Sus scrofa KLKB1 Kallikrein B1

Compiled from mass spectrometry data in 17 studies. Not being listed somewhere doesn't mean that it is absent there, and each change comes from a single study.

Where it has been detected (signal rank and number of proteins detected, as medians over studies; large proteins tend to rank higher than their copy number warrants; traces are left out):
* blood plasma  rank 63 of 1000 (1 study)
* blood serum  rank 80 of 320 (1 study)
* cerebrospinal fluid  rank 220 of 740 (1 study)
* granulosa cells  rank 790 of 3100 (1 study)
* lung  rank 1500 of 6100 (1 study)
* right atrium  rank 1500 of 5200 (1 study)
* artery  rank 1100 of 2100 (1 study)
* left ventricle  rank 1900 of 5000 (1 study)
* right ventricle  rank 2000 of 5000 (1 study)
* lung  rank 1500 of 2800 (2 studies, 540 to 2500)
* left atrium  rank 2200 of 5200 (1 study)
* lung upper lobe  rank 1700 of 2900 (1 study)
* heart  rank 1600 of 2400 (1 study)
* liver  rank 3000 of 5600 (1 study)
* anterior pituitary cells  rank 3400 of 6400 (1 study)
* endometrium  rank 3500 of 5100 (1 study)
* pancreas  rank 4100 of 6500 (2 studies, 4000 to 4100)

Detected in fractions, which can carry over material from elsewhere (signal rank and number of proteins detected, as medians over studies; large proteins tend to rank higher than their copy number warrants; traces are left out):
* blood plasma, depleted of abundant proteins  rank 99 of 1100 (1 study)